## A8K0P2 inorganic diphosphatase in Homo sapiens

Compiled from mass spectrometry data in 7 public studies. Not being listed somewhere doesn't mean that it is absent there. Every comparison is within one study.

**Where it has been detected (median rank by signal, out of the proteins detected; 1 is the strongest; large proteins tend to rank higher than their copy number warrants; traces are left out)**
breast	#1200 of 7300 (1 study)
blood platelets	#1200 of 4100 (1 study)
H9 embryonic stem cells	#2100 of 4600 (1 study)
U-87 MG cells	#3800 of 7400 (1 study)
A549 cells	#4700 of 8200 (1 study)
HMC3 cells	#4900 of 8200 (1 study)
MCF7 cells	#4900 of 8300 (1 study)
HepG2 cells	#5000 of 7800 (1 study)
HEK293 cells	#5200 of 8200 (1 study)

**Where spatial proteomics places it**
mitochondrion	HEK293 cells

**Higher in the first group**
human gingival fibroblasts cultured in vitro; HSV-1 infection 48 h vs 0 h: 1.7× (n=3)